Proteins co-purifying with FLAG-tagged PALB2 E837K in etoposide-treated human MCF10A cells

PALB2 links BRCA1 to BRCA2 and helps load RAD51 during homologous recombination. Here a missense variant, E837K, was expressed with a FLAG tag in MCF10A mammary epithelial cells treated with etoposide, which creates DNA double-strand breaks. Anti-FLAG purifications were compared with those from cells without a tagged bait.

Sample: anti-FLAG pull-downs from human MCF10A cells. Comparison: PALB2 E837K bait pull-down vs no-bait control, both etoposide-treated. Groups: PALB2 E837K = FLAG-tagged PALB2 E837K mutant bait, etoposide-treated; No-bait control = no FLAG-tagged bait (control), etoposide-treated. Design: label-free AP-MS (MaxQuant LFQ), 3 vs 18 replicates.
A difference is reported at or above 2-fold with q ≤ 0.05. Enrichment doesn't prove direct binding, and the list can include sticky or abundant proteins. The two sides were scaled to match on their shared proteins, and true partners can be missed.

Of 600 proteins compared, 1 was enriched.

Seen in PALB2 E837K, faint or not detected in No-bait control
PALB2 Partner and localizer of BRCA2	3/3 replicates

PALB2 itself passed the enrichment threshold. The variant was recovered at levels similar to wild-type PALB2.